# SLC16A10 Monocarboxylate transporter 10 in Homo sapiens

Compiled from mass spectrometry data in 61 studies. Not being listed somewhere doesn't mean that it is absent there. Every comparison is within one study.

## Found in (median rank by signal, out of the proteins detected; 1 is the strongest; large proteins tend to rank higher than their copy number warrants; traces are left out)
* naive pluripotent stem cells | no. 1600 of 4300 (1 study)
* exocrine pancreas | no. 1900 of 5800 (2 studies, 1400 to 2400)
* KM12L4a cells | no. 2600 of 5600 (1 study)
* pancreatic islets | no. 2500 of 4700 (1 study)
* pancreas | no. 2500 of 4500 (3 studies, 660 to 3600)
* Flp-In T-REx 293 cells | no. 3400 of 8300 (1 study)
* T-REx-293 cells | no. 3600 of 8900 (1 study)
* VCaP cells | no. 3500 of 7100 (1 study)
* microglia | no. 3900 of 7200 (1 study)
* HEK293 cells | no. 4000 of 7300 (4 studies, 2700 to 4400)
* HAP1 cells | no. 4100 of 7100 (7 studies, 3500 to 4800)
* brain organoids (Homo sapiens with Oropouche virus) | no. 3600 of 5200 (1 study)
* exocrine pancreas parenchyma | no. 3900 of 5900 (1 study)
* HEK293T cells | no. 3900 of 5800 (5 studies, 1500 to 5300)
* iPSC-derived macrophages | no. 5000 of 9100 (1 study)
* HepG2 cells | no. 4900 of 8000 (2 studies, 4600 to 5100)
* articular chondrocytes | no. 4700 of 7200 (1 study)
* induced pluripotent stem cells | no. 4800 of 7200 (1 study)
* SW1463 cells | no. 5300 of 8600 (1 study)
* HEK293 Flp-In cells | no. 5300 of 8400 (1 study)
* trophectoderm-like cells | no. 5400 of 8600 (1 study)
* JJN-3 cells | no. 5400 of 8400 (1 study)
* embryonic stem cells | no. 5700 of 9000 (1 study)
* embryoid bodies | no. 6200 of 9000 (1 study)
* Merkel cell carcinoma xenograft tumor (Homo sapiens with Mus musculus) | no. 7000 of 11000 (1 study)
* iPSC-derived cardiomyocytes | no. 7500 of 11000 (1 study)

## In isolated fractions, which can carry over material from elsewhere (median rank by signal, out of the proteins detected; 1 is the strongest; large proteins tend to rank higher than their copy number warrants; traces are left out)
* HEK293T cells, extracellular vesicles | no. 880 of 4200 (1 study)

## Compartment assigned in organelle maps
* plasma membrane | U251 cells, HEK293 cells
* nucleosol (UniProt gives cell membrane and basolateral cell membrane) | HCC827 cells

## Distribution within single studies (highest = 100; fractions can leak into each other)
* P12-ICHIKAWA cells 100, COG-LL-317 cells 88, ALL-PO cells 85, MOLT-16 cells 78, down to Kasumi-10 cells 16

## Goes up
* human HEK293T cells | cPDS vs untreated | 2× (n=5)
* lysosomes purified from human HEK293T cells | LYSET knockout vs wild type | 14× (n=3)
* day-12 induced neurons derived from human H9 embryonic stem cells | FAM134A/B/C triple knockout vs wild type | 1.3× (n=3)
* human induced pluripotent stem cells differentiated into keratinocytes in culture | day 17 of differentiation vs day 0 | quantified only in Day 17 (n=5)
* human iPSC-derived macrophages (KOLF2 line) differentiated in culture | LPS (24 h) vs unstimulated | 1.8× (n=3)
* human Ff-I01 iPSCs differentiated into hepatocyte-like cells in 2D culture | day 13 of differentiation vs day 0 iPSCs | 4.7× (n=3)
* human Ff-I01 iPSCs differentiated into hepatocyte-like cells in 2D culture | day 17 of differentiation vs day 0 iPSCs | 11× (n=2)
* human Ff-I01 iPSCs differentiated into hepatocyte-like cells in 2D culture | day 21 of differentiation vs day 0 iPSCs | 5.2× (n=3)
* human K562 chronic myeloid leukemia cells and their imatinib-resistant derivative ImR | imatinib-resistant ImR vs parental K562, both drug-free | 2.4× (n=4)
* Mel-167 circulating melanoma tumor cell line with doxycycline-inducible CTTN shRNA | doxycycline-induced CTTN knockdown vs uninduced | 1.7× (n=3)
* monocyte-derived myeloid cells from healthy human blood donors | CAF-induced MDSC vs immature dendritic cells | quantified only in CAF-induced MDSC (n=3)
* human OCI-Ly18 diffuse large B cell lymphoma cells | EZH2 inhibitor vs DMSO | 1.9× (n=4)
* human OCI-Ly18 diffuse large B cell lymphoma cells | DOT1L inhibitor plus EZH2 inhibitor vs DMSO | 2.2× (n=4)
* human SU-DHL-6 diffuse large B cell lymphoma cells | EZH2 inhibitor vs DMSO | 1.8× (n=4)
* human SU-DHL-6 diffuse large B cell lymphoma cells | DOT1L inhibitor plus EZH2 inhibitor vs DMSO | 1.7× (n=4)

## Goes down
* brain organoids derived from human induced pluripotent stem cells | novel reassortant OROV infection vs mock | 3.4× (n=3)
* embryoid bodies differentiated from human hi12 iPSCs vs human hi12 induced pluripotent stem cells | embryoid bodies vs iPSCs | 2.2× (n=3)
* microdissected parenchymal regions of pancreas from pancreatic ductal adenocarcinoma patients | neoplastic parenchyma vs histologically healthy acinar parenchyma | 6.3× (n=9)
* human HEK293 cells | COX6B1 knockout vs wild type | 1.6× (n=3)
* human HEK293 wild-type cells | hypoxia (1% O2, 1 week) vs normoxia (21% O2) | 1.6× (n=3)
* human HEK293T cells | chronic heat stress 39 °C for 4 days vs 37 °C, Hsp90α knockout | 1.7× (n=3)
* human HEK293T cells | ATP5PD knockout vs wild type | 1.7× (n=3)
* human HL-60 acute myeloid leukemia cells | venetoclax-azacitidine resistant subline vs parental | 2.2× (n=4)
* induced hepatocytes differentiated from human iPSCs in culture vs human induced pluripotent stem cells | induced hepatocytes vs iPSCs, both control | 1.6× (n=5)
* human induced pluripotent stem cells differentiated into keratinocytes in culture | passage 0 vs day 17 of differentiation | quantified only in Day 17 (n=5)
* formalin-fixed paraffin-embedded pancreas tissue from people | pancreatic ductal adenocarcinoma vs normal | quantified only in normal (n=9)

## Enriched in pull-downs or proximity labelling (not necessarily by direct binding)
* streptavidin pull-downs of biotinylated proteins from human HEK293 T-REx cells expressing miniTurboID-V5 | PRICKLE3 miniTurboID vs miniTurboID alone | 3.1× (n=5)
* anti-FLAG pull-downs from human Huh7 cells expressing FLAG-tagged dengue virus envelope protein | E273T envelope pull-down vs control pull-down | 8.6× (n=3)
* anti-Cav-1 pull-downs from human XG-21 myeloma cells vs anti-IgG isotype control pull-downs from human XG-21 myeloma cells | Cav-1 pull-down vs IgG isotype control pull-down | quantified only in Cav-1 IP (n=5)

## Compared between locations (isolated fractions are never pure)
* extracellular vesicles from conditioned medium of human Jurkat cells | 30,000 g pellet vs 10,000 g pellet | 1.5× higher (n=3)
* extracellular vesicles from conditioned medium of human Jurkat cells | 100,000 g pellet vs 10,000 g pellet | 2.1× higher (n=3)
* Homo sapiens | islets vs exocrine tissue, non-pregnant | 3.2× lower (n=6)